## BMS1 BMS1 ribosome biosis factor in Sus scrofa

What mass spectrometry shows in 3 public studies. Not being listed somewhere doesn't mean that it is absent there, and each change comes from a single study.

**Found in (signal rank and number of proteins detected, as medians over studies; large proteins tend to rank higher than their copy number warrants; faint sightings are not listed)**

• proximal colon  #1100 of 3500 (1 study)
• pancreatic ductal organoids  #2400 of 8300 (1 study)
• anterior pituitary cells  #2700 of 6400 (1 study)